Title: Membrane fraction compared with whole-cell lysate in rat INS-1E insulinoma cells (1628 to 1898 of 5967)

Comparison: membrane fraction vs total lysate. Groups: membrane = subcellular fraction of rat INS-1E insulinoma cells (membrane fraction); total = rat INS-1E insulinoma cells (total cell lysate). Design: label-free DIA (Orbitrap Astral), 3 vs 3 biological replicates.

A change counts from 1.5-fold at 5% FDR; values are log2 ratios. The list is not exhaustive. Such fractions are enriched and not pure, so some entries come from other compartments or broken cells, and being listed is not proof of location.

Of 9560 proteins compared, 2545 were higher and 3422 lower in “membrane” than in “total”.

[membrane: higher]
Torsin-2A (Tor2a): +1.1; Integral membrane protein 2B (Itm2b): +1.1; Mitochondrial-processing peptidase subunit beta (Pmpcb): +1.1; Pyruvate dehydrogenase E1 component subunit beta, mitochondrial (Pdhb): +1.1; WASH complex subunit 1 (Washc1): +1.1; G protein-coupled receptor 180 (Gpr180): +1.1; AFG3 like matrix AAA peptidase subunit 2 (Afg3l2): +1.1; Trimeric intracellular cation channel type B (Tmem38b): +1.1; T cell activation inhibitor, mitochondrial (Tcaim): +1.1; WASP homolog associated with actin, golgi membranes and microtubules (Whamm): +1.1; Ashwin (C9h2orf49): +1.1.
ATP-binding cassette sub-family B member 6 (Abcb6): +1.1; Microsomal glutathione S-transferase 1 (Mgst1): +1.1; Polynucleotide kinase 3'-phosphatase (Pnkp): +1.1; UPF0669 protein C6orf120 homolog (Q6AY64): +1.1; NOP9 nucleolar protein (Nop9): +1.1; Protein capicua homolog (Cic): +1.1; Enhancer of polycomb homolog (Epc2): +1.1; RNA binding motif protein 27 (Rbm27): +1.1; Polypeptide N-acetylgalactosaminyltransferase (Galnt14): +1.1; NLR family member X1 (Nlrx1): +1.1; PHD finger protein 23 (Phf23): +1.1.
Adenosine 3'-phospho 5'-phosphosulfate transporter 1 (Slc35b2): +1.1; Fas associated factor family member 2 (Faf2): +1.1; Mitochondrial proton/calcium exchanger protein (Letm1): +1.1; Probable palmitoyltransferase ZDHHC24 (Zdhhc24): +1.1; Isovaleryl-CoA dehydrogenase, mitochondrial (Ivd): +1.1; Small ribosomal subunit protein mS33 (Mrps33): +1.1; Tyrosine-protein phosphatase non-receptor type 1 (Ptpn1): +1.1; SUN domain containing ossification factor (Suco): +1.1; Peroxisomal 2,4-dienoyl-CoA reductase [(3E)-enoyl-CoA-producing] (Decr2): +1.1; ATP synthase peripheral stalk subunit OSCP, mitochondrial (Atp5po): +1.1; Hydroxy-delta-5-steroid dehydrogenase, 3 beta- and steroid delta-isomerase 7 (Hsd3b7): +1.1.
Coiled-coil domain-containing protein 93 (Ccdc93): +1.1; Methylcrotonoyl-CoA carboxylase subunit alpha, mitochondrial (Mccc1): +1.1; Spindlin interactor and repressor of chromatin binding (Spindoc): +1.1; Cytochrome c oxidase assembly homolog COX15 (Cox15): +1.1; Pentatricopeptide repeat-containing protein 1, mitochondrial (Ptcd1): +1.1; Kinesin-like protein KIF22 (Kif22): +1.1; ADP/ATP translocase 2 (Slc25a5): +1.1; Lysophosphatidylglycerol acyltransferase 1 (Lpgat1): +1.1; Phosphatidylinositol glycan anchor biosynthesis, class Q (Pigq): +1.1; RNA-binding protein EWS (Ewsr1): +1.1; Cytochrome P450, family 2, subfamily r, polypeptide 1 (Cyp2r1): +1.1.
Large ribosomal subunit protein bL33m (Mrpl33): +1.1; Ubiquitin domain-containing protein 1 (Ubtd1): +1.1; unspecific monooxygenase (Cyp2j10): +1.1; Solute carrier family 25, member 48 (Slc25a48): +1.1; Dolichol-phosphate mannosyltransferase subunit 1 (Dpm1): +1.1; Sterol regulatory element-binding protein 2 (Srebf2): +1.1; Solute carrier family 35 member B4 (Slc35b4): +1.1; ATP synthase peripheral stalk subunit b, mitochondrial (Atp5pb): +1.1; Valine--tRNA ligase, mitochondrial (Vars2): +1.1; Major facilitator superfamily (MFS) profile domain-containing protein (Mfsd14a): +1.1; ER membrane protein complex subunit 1 (Emc1): +1.1.
Solute carrier family 25 member 3 (Tmpo): +1.1; Calcium voltage-gated channel subunit alpha1 H (Cacna1h): +1.1; Ubiquinol-cytochrome-c reductase complex assembly factor 2 (Uqcc2): +1.1; Motile sperm domain-containing protein 3 (Mospd3): +1.1; Lipase maturation factor 2 (Lmf2): +1.1; Similar to human chromosome 5 open reading frame 15 (C10h5orf15): +1.1; Cholesin (Chlsn): +1.1; SURP and G patch domain containing 1 (Sugp1): +1.1; NAD-dependent protein lipoamidase sirtuin-4, mitochondrial (Sirt4): +1.1; Condensin-2 complex subunit D3 (Ncapd3): +1.1; Solute carrier family 37 (Glycerol-3-phosphate transporter), member 1 (Slc37a1): +1.1.
Solute carrier family 35 member F6 (Slc35f6): +1.1; Solute carrier family 22, member 15 (Slc22a15): +1.1; 12S rRNA N(4)-cytidine methyltransferase METTL15 (Mettl15): +1.1; Leucine rich repeats and calponin homology domain containing 4 (Lrch4): +1.1; Ribosome-recycling factor, mitochondrial (Mrrf): +1.1; Ankyrin repeat domain 27 (Ankrd27): +1.1; Developmentally-regulated GTP-binding protein 1 (Drg1): +1.1; GRAM domain-containing protein 2B (Gramd2b): +1.1; Zinc transporter (Slc30a5): +1.1; Presenilin-associated rhomboid-like protein, mitochondrial (Parl): +1.1; Dephospho-CoA kinase domain-containing protein (Dcakd): +1.1.
Stomatin-like protein 1 (Stoml1): +1.1; Major facilitator superfamily domain containing 4B1 (Mfsd4b4): +1.1; Mediator of RNA polymerase II transcription subunit 10 (Med10): +1.1; Protein dpy-30 homolog (Dpy30): +1.1; Nuclear speckle splicing regulatory protein 1 (Nsrp1): +1.1; Potassium channel tetramerization domain containing 18 (Kctd18): +1.1; Solute carrier family 35 member B1 (Slc35b1): +1.1; Testican-1 (Spock1): +1.1; Transcription termination factor 3, mitochondrial (Mterf3): +1.1; Nibrin (Nbn): +1.1; Serine/threonine-protein phosphatase 1 regulatory subunit 10 (Ppp1r10): +1.1.
Protein O-mannosyl-transferase 1 (Pomt1): +1.1; polynucleotide adenylyltransferase (Papolg): +1.1; 1-acyl-sn-glycerol-3-phosphate acyltransferase (Agpat1): +1.1; Sialate O-acetylesterase (Siae): +1.1; Transformation/transcription domain-associated protein (Trrap): +1.1; DNA topoisomerase I, mitochondrial (Top1mt): +1.1; Eukaryotic translation initiation factor 2-alpha kinase 3 (Eif2ak3): +1.1; Monoacylglycerol lipase ABHD6 (Abhd6): +1.1; Solute carrier family 66 member 2 (Slc66a2): +1.1; Large ribosomal subunit protein P1 (Rplp1): +1.1; Phosphatidylinositol glycan anchor biosynthesis, class T (Pigt): +1.1.
Translocation protein SEC62 (Sec62): +1.1; FGFR1 oncogene partner 2 homolog (Fgfr1op2): +1.1; Short-chain specific acyl-CoA dehydrogenase, mitochondrial (Acads): +1.1; Tetratricopeptide repeat domain 13 (Ttc13): +1.1; Trimeric intracellular cation channel type A (Tmem38a): +1.1; Peroxisomal ATPase PEX6 (Pex6): +1.1; Transmembrane protein 11, mitochondrial (Tmem11): +1.1; Transmembrane protein 192 (Tmem192): +1.1; dolichyl-phosphate-mannose--protein mannosyltransferase (Tmtc2): +1.1; Isocitrate dehydrogenase (Idh3a): +1.1; Laminin subunit beta 3 (Lamb3): +1.1.
Tyrosine--tRNA ligase, mitochondrial (Yars2): +1.1; Glycerol-3-phosphate acyltransferase 3 (Gpat3): +1.1; GPI alpha-1,4-mannosyltransferase I, catalytic subunit (Pigm): +1.1; Transmembrane protein 70 (Tmem70): +1.1; Glutaryl-CoA dehydrogenase, mitochondrial (Gcdh): +1.1; Peroxisomal multifunctional enzyme type 2 (Hsd17b4): +1.1; Protein YIF1 (Yif1a): +1.1; ABC-type oligopeptide transporter ABCB9 (Abcb9): +1.1; Abhydrolase domain containing 15 (Abhd15): +1.1; Cyclin-dependent kinase 12 (Cdk12): +1.1; Mediator of RNA polymerase II transcription subunit 8 (Med8): +1.1.
Solute carrier family 35 member C1 (Slc35c1): +1.1; DnaJ heat shock protein family (Hsp40) member C18 (Dnajc18): +1.1; Sine oculis-binding protein homolog (Sobp): +1.1; Receptor-binding cancer antigen expressed on SiSo cells (Ebag9): +1.1; Solute carrier family 25, member 35 (Slc25a35): +1.1; Small integral membrane protein 26 (Smim26): +1.1; Negative elongation factor complex member A (Nelfa): +1.1; DNA-dependent protein kinase catalytic subunit (Prkdc): +1.1; Succinate--CoA ligase (Sucla2): +1.1; Protein lin-54 homolog (Lin54): +1.1; Transmembrane protein with metallophosphoesterase domain (Tmppe): +1.1.
ATP-binding cassette sub-family C member 8 (Abcc8): +1.1; Mitochondrial ribosomal protein L55 (Mrpl55): +1.1; Selenoprotein S (Selenos): +1.1.

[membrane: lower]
Mitochondrial import receptor subunit TOM34 (Tomm34): -3.4; Tetratricopeptide repeat domain 4 (Ttc4): -3.4; Tetratricopeptide repeat domain 9 (Ttc9): -3.4; Neuron-specific calcium-binding protein hippocalcin (Hpca): -3.4; non-specific serine/threonine protein kinase (Stk38l): -3.4; Glycerol-3-phosphate dehydrogenase [NAD(+)], cytoplasmic (Gpd1): -3.4; Peptidyl-prolyl cis-trans isomerase (Pin4): -3.4; Arginyl-tRNA--protein transferase 1 (Ate1): -3.4; Probable cytosolic iron-sulfur protein assembly protein CIAO1 (Ciao1): -3.4; Inhibitor of nuclear factor kappa-B kinase subunit beta (Ikbkb): -3.4; GRIP1-associated protein 1 (Gripap1): -3.4; Malectin (Unc119b): -3.4; Programmed cell death 2-like (Pdcd2l): -3.4; Protein zwilch (Zwilch): -3.4; NEDD8 ultimate buster 1 (Nub1): -3.4; Vacuolar protein-sorting-associated protein 25 (Vps25): -3.4.
Glutathione synthetase (Gss): -3.4; MOB kinase activator 3C (Mob3c): -3.4; Protein-glutamine gamma-glutamyltransferase 2 (Tgm2): -3.4; Rho-associated protein kinase 2 (Rock2): -3.4; Tyrosine-protein phosphatase non-receptor type 23 (Ptpn23): -3.4; Heat shock protein 105 kDa (Hsph1): -3.4; Probable E3 ubiquitin-protein ligase HERC4 (Herc4): -3.4; Peroxiredoxin-6 (Prdx6): -3.4; Actin-related protein 2/3 complex subunit 4 (Arpc4): -3.4; Thyroid hormone receptor-associated protein 3 (Thrap3): -3.4; Aldo-keto reductase family 1, member C12 (Akr1c12): -3.4; LIM and senescent cell antigen-like-containing domain protein (Lims1): -3.4; TBC1 domain family member 1 (Tbc1d1): -3.4; Kelch domain containing 4 (Klhdc4): -3.4; Protein KTI12 homolog (Kti12): -3.4; Endophilin-A2 (Sh3gl1): -3.4.
Septin-2 (Septin2): -3.3; Mitogen-activated protein kinase kinase kinase 7 (Map3k7): -3.3; Phosphatidylinositol 3,4,5-trisphosphate-dependent Rac exchanger 1 protein (Prex1): -3.3; 6-phosphofructo-2-kinase/fructose-2,6-bisphosphatase 2 (Pfkfb2): -3.3; 14-3-3 protein zeta/delta (Ywhaz): -3.3; Ribonucleoside-diphosphate reductase subunit M2 (Rrm2l1): -3.3; F-box/LRR-repeat protein 16 (Fbxl16): -3.3; Rab GTPase-binding effector protein 2 (Rabep2): -3.3; Dynein light chain (Dnal4): -3.3; Importin 8 (Ipo8): -3.3; Brefeldin A-inhibited guanine nucleotide-exchange protein 1 (Arfgef1): -3.3; Calmodulin-1 (Calm1/Calm2/Calm3): -3.3; Secretion regulating guanine nucleotide exchange factor (Sergef): -3.3; Ribose-5-phosphate isomerase (Rpia): -3.3; Signal transducer and activator of transcription (Stat2): -3.3; Neurocalcin-delta (Ncald): -3.3.
WAS/WASL interacting protein family, member 2 (Wipf2): -3.3; Histone PARylation factor 1 (Hpf1): -3.3; Calcyclin-binding protein (Cacybp): -3.3; Protein unc-119 homolog A (Unc119): -3.3; Protein kinase C delta type (Prkcd): -3.3; Family with sequence similarity 50, member A (Fam50a): -3.3; MMS19 nucleotide excision repair protein (Mms19): -3.3; Protein phosphatase Slingshot homolog 3 (Ssh3): -3.3; Dual E2 ubiquitin-conjugating enzyme/E3 ubiquitin-protein ligase BIRC6 (Birc6): -3.3; Translin (Tsn): -3.3; Serine/threonine-protein kinase Nek7 (Nek7): -3.3; Rho GTPase-activating protein 18 (Arhgap18): -3.3; Vasodilator-stimulated phosphoprotein (Vasp): -3.3; Kelch repeat and BTB domain containing 2 (Kbtbd2): -3.3; Bifunctional UDP-N-acetylglucosamine 2-epimerase/N-acetylmannosamine kinase (Gne): -3.3; Pleckstrin homology domain-containing family F member 2 (Plekhf2): -3.3.
Ribosomal protein S6 kinase beta-1 (Rps6kb1): -3.3; Leucine zipper transcription factor-like protein 1 (Lztfl1): -3.3; PDZ and LIM domain protein 1 (Pdlim1): -3.3; Proteasome inhibitor PI31 subunit (Psmf1): -3.3; Tyrosine-protein kinase BAZ1B (Baz1b): -3.3; TBC1 domain family, member 17 (Tbc1d17): -3.3; P2R1A-PPP2R2A-interacting phosphatase regulator 1 (Pabir1): -3.3; Importin-13 (Ipo13): -3.3; Inositol hexakisphosphate and diphosphoinositol-pentakisphosphate kinase (Ppip5k1): -3.3; Omega-amidase NIT2 (Nit2): -3.3; 14-3-3 protein theta (Ywhaq): -3.3; LisH domain-containing protein ARMC9 (Armc9): -3.3; Transcription and mRNA export factor ENY2 (Eny2): -3.3; E3 ubiquitin-protein ligase (Ubr2): -3.3; Glutathione S-transferase LANCL1 (Lancl1): -3.3; Protein Niban 1 (Niban1): -3.3.
Adenylyltransferase and sulfurtransferase MOCS3 (Mocs3): -3.3; Growth factor receptor-bound protein 2 (Grb2): -3.3; E3 ubiquitin-protein ligase CBL (Cbl): -3.3; AMP deaminase 2 (Ampd2): -3.3; Scaffold protein ILK (Ilk): -3.3; Beta-synuclein (Sncb): -3.3; EF-hand domain-containing protein D2 (Efhd2): -3.3; RAF proto-oncogene serine/threonine-protein kinase (Raf1): -3.3; Myocardin related transcription factor B (Mrtfb): -3.3; E2 ubiquitin-conjugating enzyme (Ube2e3): -3.3; Mitotic spindle assembly checkpoint protein MAD2A (Mad2l1): -3.3; Immunoglobulin-binding protein 1 (Igbp1): -3.3; Formin-binding protein 1 (Fnbp1): -3.2; Protein unc-45 homolog A (Unc45a): -3.2; Serine/threonine-protein kinase Nek9 (Nek9): -3.2; EKC/KEOPS complex subunit TPRKB (Tprkb): -3.2.
Nucleoporin 160 (Nup160): -3.2; Copper chaperone for superoxide dismutase (Ccs): -3.2; Cytoplasmic protein (Nck1): -3.2; Tensin 3 (Tns3): -3.2; GRB2-associated binding protein 2 (Gab2): -3.2; C-Jun-amino-terminal kinase-interacting protein 4 (Spag9): -3.2; Tetratricopeptide repeat protein 38 (Ttc38): -3.2; Phosphatidylinositol 4,5-bisphosphate 3-kinase catalytic subunit alpha isoform (Pik3ca): -3.2; Kinetochore protein Spc25 (Spc25): -3.2; Integrator complex assembly factor BRAT1 (Brat1): -3.2; Inositol polyphosphate-5-phosphatase F (Inpp5f): -3.2; Vacuolar protein sorting-associated protein 28 homolog (Vps28): -3.2; Stress-activated protein kinase JNK (Mapk10): -3.2; Interferon regulatory factor 6 (Irf6): -3.2; TGF-beta-activated kinase 1 and MAP3K7-binding protein 2 (Tab2): -3.2; Phosphoribosyl pyrophosphate synthase-associated protein 2 (Prpsap2): -3.2.
Palladin (Palld): -3.2; ATP-dependent 6-phosphofructokinase, platelet type (Pfkp): -3.2; Rad60/SUMO-like domain-containing protein (ENSRNOG00000063545): -3.2; Transforming, acidic coiled-coil containing protein 3 (Tacc3): -3.2; Acyl-CoA-binding domain-containing protein 6 (Acbd6): -3.2; Lasp-2 (Nebl): -3.2; Oxysterol-binding protein (Osbpl2): -3.2; E3 ubiquitin-protein ligase HECTD3 (Hectd3): -3.2; Tectonin beta-propeller repeat-containing protein 1 (Tecpr1): -3.2; GTPase HRas (Hras): -3.2; Protein kinase C and casein kinase substrate in neurons protein 1 (Pacsin1): -3.2; Rap guanine nucleotide exchange factor 1 (Rapgef1): -3.2; GTP-binding protein Rheb (Rheb): -3.2; Serum amyloid A-like 1 (Saal1): -3.2; UV excision repair protein RAD23 (Rad23a): -3.2; Unconventional myosin-XVI (Myo16): -3.2.
DCN1-like protein (Dcun1d1): -3.2; Serine/threonine-protein kinase A-Raf (Araf): -3.2; Dihydropyrimidinase-related protein 5 (Dpysl5): -3.2; Sestrin 1 (Sesn1): -3.2; Phosphoribosyl pyrophosphate synthetase-associated protein 1 (Prpsap1): -3.2; Dynein, axonemal, assembly factor 5 (Dnaaf5): -3.2; non-specific serine/threonine protein kinase (Tp53rkb): -3.2; Grancalcin (Gca): -3.2.